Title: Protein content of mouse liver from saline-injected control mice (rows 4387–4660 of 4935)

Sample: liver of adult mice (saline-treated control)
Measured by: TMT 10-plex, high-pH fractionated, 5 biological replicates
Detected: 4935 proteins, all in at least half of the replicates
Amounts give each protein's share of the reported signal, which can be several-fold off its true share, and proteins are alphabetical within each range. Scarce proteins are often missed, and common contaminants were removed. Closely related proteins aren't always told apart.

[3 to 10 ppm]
gene	accession	protein
Acp2	P24638	Lysosomal acid phosphatase
Actn3	O88990	Alpha-actinin-3
Aimp2	Q8R010	Aminoacyl tRNA synthase complex-interacting multifunctional protein 2
Ak1	Q9R0Y5	Adenylate kinase isoenzyme 1
Angptl3	Q9R182	Angiopoietin-related protein 3
Ankrd40	Q5SUE8	Ankyrin repeat domain-containing protein 40
Ankzf1	Q80UU1	tRNA endonuclease ANKZF1
Arhgap42	B2RQE8	Rho GTPase-activating protein 42
Atp6ap1	Q9R1Q9	V-type proton ATPase subunit S1
Bcar1	Q61140	Breast cancer anti-estrogen resistance protein 1
Bcl2l1	Q64373	Bcl-2-like protein 1
Bco1	Q9JJS6	Beta,beta-carotene 15,15'-dioxygenase
Bet1l	O35153	BET1-like protein
Bles03	Q8VD62	UPF0696 protein C11orf68 homolog
Casp1	P29452	Caspase-1
Cc2d1a	Q8K1A6	Coiled-coil and C2 domain-containing protein 1A
Cdc123	Q8CII2	Translation initiation factor eIF2 assembly protein
Cdc16	Q8R349	Cell division cycle protein 16 homolog
Cggbp1	Q8BHG9	CGG triplet repeat-binding protein 1
Cldn1	O88551	Claudin-1
Clec1b	Q9JL99	C-type lectin domain family 1 member B
Clec2d/Clec2g	Q91V08	C-type lectin domain family 2 member D
Cnnm3	Q32NY4	Metal transporter CNNM3
Cog8	Q9JJA2	Conserved oligomeric Golgi complex subunit 8
Crtc2	Q3U182	CREB-regulated transcription coactivator 2
Cryzl1	Q921W4	Quinone oxidoreductase-like protein 1
Ctcf	Q61164	Transcriptional repressor CTCF
Custos	Q3UY34	Protein CUSTOS
Cyb5r1	Q9DB73	NADH-cytochrome b5 reductase 1
Cyp2j6	O54750	Cytochrome P450 2J6
Cyria	Q8BHZ0	CYFIP-related Rac1 interactor A
Dapk2	Q8VDF3	Death-associated protein kinase 2
Dcaf1	Q80TR8	DDB1- and CUL4-associated factor 1
Dcaf7	P61963	DDB1- and CUL4-associated factor 7
Degs1	O09005	Sphingolipid delta(4)-desaturase DES1
Dffa	O54786	DNA fragmentation factor subunit alpha
Dgat1	Q9Z2A7	Diacylglycerol O-acyltransferase 1
Dhx32	Q8BZS9	Putative pre-mRNA-splicing factor ATP-dependent RNA helicase DHX32
Dhx58	Q99J87	ATP-dependent RNA helicase DHX58
Dnajc10	Q9DC23	DnaJ homolog subfamily C member 10
Dpf2	Q61103	Zinc finger protein ubi-d4
Edc3	Q8K2D3	Enhancer of mRNA-decapping protein 3
Epg5	Q80TA9	Ectopic P granules protein 5 homolog
Errfi1	Q99JZ7	ERBB receptor feedback inhibitor 1
Exosc7	Q9D0M0	Exosome complex exonuclease RRP42
Fam120c	Q8C3F2	Constitutive coactivator of PPAR-gamma-like protein 2
Fam20b	Q8VCS3	Glycosaminoglycan xylosylkinase
Fastkd5	Q7TMV3	FAST kinase domain-containing protein 5, mitochondrial
Fbxo21	Q8VDH1	F-box only protein 21
Fez2	Q6TYB5	Fasciculation and elongation protein zeta-2
Fundc2	Q9D6K8	FUN14 domain-containing protein 2
Fyb1	O35601	FYN-binding protein 1
Gatc	Q8CBY0	Glutamyl-tRNA(Gln) amidotransferase subunit C, mitochondrial
Gbp1	Q01514	Guanylate-binding protein 1
Gdpgp1	Q3TLS3	GDP-D-glucose phosphorylase 1
Ggh	Q9Z0L8	Gamma-glutamyl hydrolase
Ghr	P16882	Growth hormone receptor
Gigyf1	Q99MR1	GRB10-interacting GYF protein 1
Git1	Q68FF6	ARF GTPase-activating protein GIT1
Git2	Q9JLQ2	ARF GTPase-activating protein GIT2
Glrx2	Q923X4	Glutaredoxin-2, mitochondrial
Gnl3	Q8CI11	Guanine nucleotide-binding protein-like 3
Golph3l	Q8R088	Golgi phosphoprotein 3-like
Golt1a	Q9DCQ3	Vesicle transport protein GOT1A
Gorasp1	Q91X51	Golgi reassembly-stacking protein 1
Grcc10	O35127	Protein C10
Gtf2e2	Q9D902	General transcription factor IIE subunit 2
Gtf3c1	Q8K284	General transcription factor 3C polypeptide 1
Gtf3c4	Q8BMQ2	General transcription factor 3C polypeptide 4
H2-Aa	P14438	H-2 class II histocompatibility antigen, A-U alpha chain
H2-T23	P06339	H-2 class I histocompatibility antigen, D-37 alpha chain
Homer2	Q9QWW1	Homer protein homolog 2
Hscb	Q8K3A0	Iron-sulfur cluster co-chaperone protein HscB
Hspa12b	Q9CZJ2	Heat shock 70 kDa protein 12B
Il1rap	Q61730	Interleukin-1 receptor accessory protein
Ints6l/Ints6	Q8BND4	Integrator complex subunit 6-like
Ints8	Q80V86	Integrator complex subunit 8
Irs2	P81122	Insulin receptor substrate 2
Kct2	Q8K201	Keratinocyte-associated transmembrane protein 2
Kif2a	P28740	Kinesin-like protein KIF2A
Klhdc7a	A2APT9	Kelch domain-containing protein 7A
Klhl25	Q8R2P1	Kelch-like protein 25
Lmod1	Q8BVA4	Leiomodin-1
Lpcat2	Q8BYI6	Lysophosphatidylcholine acyltransferase 2
Lrat	Q9JI60	Lecithin retinol acyltransferase
Lyz2/Lyz1	P08905	Lysozyme C-2
Maco1	Q7TQE6	Macoilin
Maged1	Q9QYH6	Melanoma-associated antigen D1
Magi1	Q6RHR9	Membrane-associated guanylate kinase, WW and PDZ domain-containing protein 1
Magi3	Q9EQJ9	Membrane-associated guanylate kinase, WW and PDZ domain-containing protein 3
Map7	O88735	Ensconsin
Mcl1	P97287	Induced myeloid leukemia cell differentiation protein Mcl-1 homolog
Mcm2	P97310	DNA replication licensing factor MCM2
Mcm5	P49718	DNA replication licensing factor MCM5
Mcur1	Q9CXD6	Mitochondrial calcium uniporter regulator 1
Mettl2	Q8BMK1	tRNA N(3)-cytidine methyltransferase METTL2
Mettl9	Q9EPL4	Protein-L-histidine N-pros-methyltransferase
Mnat1	P51949	CDK-activating kinase assembly factor MAT1
Mndal	D0QMC3	Myeloid cell nuclear differentiation antigen-like protein
Mrpl38	Q8K2M0	Large ribosomal subunit protein mL38
Msh2	P43247	DNA mismatch repair protein Msh2
Mtmr9	Q9Z2D0	Myotubularin-related protein 9
Myef2	Q8C854	Myelin expression factor 2
Naalad2	Q9CZR2	N-acetylated-alpha-linked acidic dipeptidase 2
Ncbp3	Q8BZR9	Nuclear cap-binding protein subunit 3
Ncdn	Q9Z0E0	Neurochondrin
Necab1	Q8BG18	N-terminal EF-hand calcium-binding protein 1
Necap1	Q9CR95	Adaptin ear-binding coat-associated protein 1
Nedd1	P33215	Protein NEDD1
Nme6	O88425	Nucleoside diphosphate kinase 6
Nosip	Q9D6T0	Nitric oxide synthase-interacting protein
Nr2c2ap	Q3TV70	Nuclear receptor 2C2-associated protein
Nrp1	P97333	Neuropilin-1
Nt5dc1	Q8C5P5	5'-nucleotidase domain-containing protein 1
Nudt6	Q8CH40	Nucleoside diphosphate-linked moiety X motif 6
Nvl	Q9DBY8	Nuclear valosin-containing protein-like
Pafah1b2	Q61206	Platelet-activating factor acetylhydrolase IB subunit alpha2
Palm	Q9Z0P4	Paralemmin-1
Parg	O88622	Poly(ADP-ribose) glycohydrolase
Patl1	Q3TC46	Protein PAT1 homolog 1
Paxx	Q8K0Y7	Protein PAXX
Pcnt	P48725	Pericentrin
Pdlim2	Q8R1G6	PDZ and LIM domain protein 2
Pex10	B1AUE5	Peroxisome biogenesis factor 10
Phax	Q9JJT9	Phosphorylated adapter RNA export protein
Phykpl	Q8R1K4	5-phosphohydroxy-L-lysine phospho-lyase
Pik3ca	P42337	Phosphatidylinositol 4,5-bisphosphate 3-kinase catalytic subunit alpha isoform
Pikfyve	Q9Z1T6	1-phosphatidylinositol 3-phosphate 5-kinase
Pithd1	Q8BWR2	PITH domain-containing protein 1
Pla2g6	P97819	85/88 kDa calcium-independent phospholipase A2
Plcg2	Q8CIH5	1-phosphatidylinositol 4,5-bisphosphate phosphodiesterase gamma-2
Plpp3	Q99JY8	Phospholipid phosphatase 3
Pls1	Q3V0K9	Plastin-1
Pno1	Q9CPS7	RNA-binding protein PNO1
Polb	Q8K409	DNA polymerase beta
Ppp1r37	Q8BKR5	Protein phosphatase 1 regulatory subunit 37
Ptpra	P18052	Receptor-type tyrosine-protein phosphatase alpha
Ptprg	Q05909	Receptor-type tyrosine-protein phosphatase gamma
Pxk	Q8BX57	PX domain-containing protein kinase-like protein
Pxmp4	Q9JJW0	Peroxisomal membrane protein 4
Pycard	Q9EPB4	Apoptosis-associated speck-like protein containing a CARD
Q91WE4	Q91WE4	UPF0729 protein C18orf32 homolog
Q99KU6	Q99KU6	Bombesin receptor-activated protein C6orf89 homolog
Q9CWU4	Q9CWU4	UPF0690 protein C1orf52 homolog
Q9D9H8	Q9D9H8	Mitochondrial protein C2orf69 homolog
Q9QXA1	Q9QXA1	
Rbm26	Q6NZN0	RNA-binding protein 26
Rbm5	Q91YE7	RNA-binding protein 5
Rel	P15307	Proto-oncogene c-Rel
Rfc5	Q9D0F6	Replication factor C subunit 5
Rnaseh2a	Q9CWY8	Ribonuclease H2 subunit A
Rnf214	Q8BFU3	RING finger protein 214
Rnf31	Q924T7	E3 ubiquitin-protein ligase RNF31
Rpl7l1	Q9D8M4	Large ribosomal subunit protein uL30-like 1
Rrp1	P56183	Ribosomal RNA processing protein 1 homolog A
Sbno1	Q689Z5	Protein strawberry notch homolog 1
Serpinb8	O08800	Serpin B8
Sh3bp1	P55194	SH3 domain-binding protein 1
Sharpin	Q91WA6	Sharpin
Slc35b2	Q91ZN5	Adenosine 3'-phospho 5'-phosphosulfate transporter 1
Slc39a4	Q78IQ7	Zinc transporter ZIP4
Smarca2	Q6DIC0	SWI/SNF-related matrix-associated actin-dependent regulator of chromatin subfamily A member 2
Smdt1	Q9DB10	Essential MCU regulator, mitochondrial
Smpd1	Q04519	Sphingomyelin phosphodiesterase
St6gal1	Q64685	Beta-galactoside alpha-2,6-sialyltransferase 1
Stard4	Q99JV5	StAR-related lipid transfer protein 4
Stat5a	P42230	Signal transducer and activator of transcription 5A
Steep1	Q8VDP2	STING ER exit protein
Stxbp1	O08599	Syntaxin-binding protein 1
Stxbp6	Q8R3T5	Syntaxin-binding protein 6
Sumf1	Q8R0F3	Formylglycine-generating enzyme
Sumf2	Q8BPG6	Inactive C-alpha-formylglycine-generating enzyme 2
Syvn1	Q9DBY1	E3 ubiquitin-protein ligase synoviolin
Tacc1	Q6Y685	Transforming acidic coiled-coil-containing protein 1
Tbck	Q8BM85	TBC domain-containing protein kinase-like protein
Tbl3	Q8C4J7	Transducin beta-like protein 3
Tfb1m	Q8JZM0	Dimethyladenosine transferase 1, mitochondrial
Tmed1	Q3V009	Transmembrane emp24 domain-containing protein 1
Tmem256	Q5F285	Transmembrane protein 256
Tmem62	Q8BXJ9	Transmembrane protein 62
Tor2a	Q8R1J9	Torsin-2A
Tprg1l	Q9DBS2	Tumor protein p63-regulated gene 1-like protein
Traf2	P39429	TNF receptor-associated factor 2
Trmt11	Q9CWH5	tRNA (guanine(10)-N(2))-methyltransferase TRMT11
Trmt2a	Q8BNV1	tRNA (uracil-5-)-methyltransferase homolog A
Tsr2	Q8C8T8	Pre-rRNA-processing protein TSR2 homolog
Tut4	B2RX14	Terminal uridylyltransferase 4
Tysnd1	Q9DBA6	Peroxisomal leader peptide-processing protease
Ubl7	Q91W67	Ubiquitin-like protein 7
Urm1	Q9D2P4	Ubiquitin-related modifier 1
Usp25	P57080	Ubiquitin carboxyl-terminal hydrolase 25
Vav1	P27870	Proto-oncogene vav
Wdr13	Q91V09	WD repeat-containing protein 13
Zfp36l1	P23950	mRNA decay activator protein ZFP36L1
Zhx3	Q8C0Q2	Zinc fingers and homeoboxes protein 3
Znf318	Q99PP2	Zinc finger protein 318
Znhit2	Q9QY66	Zinc finger HIT domain-containing protein 2
Zyg11b	Q3UFS0	Protein zyg-11 homolog B

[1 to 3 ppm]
gene	protein id	description
Agps	Q8C0I1	Alkyldihydroxyacetonephosphate synthase, peroxisomal
Agrn	A2ASQ1	Agrin
Akap9	Q70FJ1	A-kinase anchor protein 9
Apbb1ip	Q8R5A3	Amyloid beta A4 precursor protein-binding family B member 1-interacting protein
Arhgap18	Q8K0Q5	Rho GTPase-activating protein 18
Arhgap29	Q8CGF1	Rho GTPase-activating protein 29
Arhgef18	Q6P9R4	Rho guanine nucleotide exchange factor 18
Bcam	Q9R069	Basal cell adhesion molecule
Bcl7c/Bcl7b/Bcl7a	O08664	B-cell CLL/lymphoma 7 protein family member C
Bysl	O54825	Bystin
Camsap3	Q80VC9	Calmodulin-regulated spectrin-associated protein 3
Ccdc186	Q8C9S4	Coiled-coil domain-containing protein 186
Cd180	Q62192	CD180 antigen
Cdc34	Q8CFI2	Ubiquitin-conjugating enzyme E2 R1
Cdk18/Cdk17	Q04899	Cyclin-dependent kinase 18
Coch	Q62507	Cochlin
Csf1r	P09581	Macrophage colony-stimulating factor 1 receptor
Depdc7	Q91WS7	DEP domain-containing protein 7
Dnaaf5	B9EJR8	Dynein axonemal assembly factor 5
Ehbp1l1	Q99MS7	EH domain-binding protein 1-like protein 1
Ehd2	Q8BH64	EH domain-containing protein 2
Eng	Q63961	Endoglin
Exosc4	Q921I9	Exosome complex component RRP41
Fam169b	Q8CHT6	Protein FAM169B
Ferry3	Q91YN0	FERRY endosomal RAB5 effector complex subunit 3
Gpaa1	Q9WTK3	GPI-anchor transamidase component GPAA1
Gramd2b	Q6PEM6	GRAM domain-containing protein 2B
Hyal2	O35632	Hyaluronidase-2
Itga9	B8JK39	Integrin alpha-9
Las1l	A2BE28	Ribosomal biogenesis protein LAS1L
Lsm1	Q8VC85	U6 snRNA-associated Sm-like protein LSm1
Mcm4	P49717	DNA replication licensing factor MCM4
Mcm6	P97311	DNA replication licensing factor MCM6
Mdc1	Q5PSV9	Mediator of DNA damage checkpoint protein 1
Mief1	Q8BGV8	Mitochondrial dynamics protein MID51
Mlf2	Q99KX1	Myeloid leukemia factor 2
Mtmr10	Q7TPM9	Myotubularin-related protein 10
Nol8	Q3UHX0	Nucleolar protein 8
Nr2f6	P43136	Nuclear receptor subfamily 2 group F member 6
Pag1	Q3U1F9	Phosphoprotein associated with glycosphingolipid-enriched microdomains 1
Pak4	Q8BTW9	Serine/threonine-protein kinase PAK 4
Pals1	Q9JLB2	Protein PALS1
Pde12	Q3TIU4	2',5'-phosphodiesterase 12
Pdpk1	Q9Z2A0	3-phosphoinositide-dependent protein kinase 1
Ppp1r3b	Q8C767	Protein phosphatase 1 regulatory subunit 3B
Ppp6r2	Q8R3Q2	Serine/threonine-protein phosphatase 6 regulatory subunit 2
Prpf38a	Q4FK66	Pre-mRNA-splicing factor 38A
Psd3	Q2PFD7	PH and SEC7 domain-containing protein 3
Q9CRC3	Q9CRC3	UPF0235 protein C15orf40 homolog
Qrich1	Q3UA37	Transcriptional regulator QRICH1
Raet1d/Raet1e/Raet1c/…	Q9JI58	Retinoic acid early-inducible protein 1-delta
Rbm33	Q9CXK9	RNA-binding protein 33
Rcl1	Q9JJT0	RNA 3'-terminal phosphate cyclase-like protein
Rcsd1	Q3UZA1	CapZ-interacting protein
Rhod	P97348	Rho-related GTP-binding protein RhoD
Rpusd3	Q14AI6	Mitochondrial mRNA pseudouridine synthase Rpusd3
Samd4b	Q80XS6	Protein Smaug homolog 2
Shkbp1/Kctd3	Q6P7W2	SH3KBP1-binding protein 1
Skap2	Q3UND0	Src kinase-associated phosphoprotein 2
Snupn	Q80W37	Snurportin-1
Sowahc	Q8C0J6	Ankyrin repeat domain-containing protein SOWAHC
Sp100	O35892	Nuclear autoantigen Sp-100
Stk38	Q91VJ4	Serine/threonine-protein kinase 38
Tamm41	Q3TUH1	Phosphatidate cytidylyltransferase, mitochondrial
TCAIM	Q66JZ4	T-cell activation inhibitor, mitochondrial
Thada	A8C756	tRNA (32-2'-O)-methyltransferase regulator THADA
Tmf1	B9EKI3	TATA element modulatory factor
Toe1	Q9D2E2	Target of EGR1 protein 1
Trim65	Q8BFW4	E3 ubiquitin-protein ligase TRIM65
Ubqln4	Q99NB8	Ubiquilin-4
Uevld	Q3U1V6	Ubiquitin-conjugating enzyme E2 variant 3
Vps37c	Q8R105	Vacuolar protein sorting-associated protein 37C
Vps50	Q8CI71	Syndetin
Wwp2	Q9DBH0	NEDD4-like E3 ubiquitin-protein ligase WWP2
Yipf3	Q3UDR8	Protein YIPF3
Znf592	Q8BHZ4	Zinc finger protein 592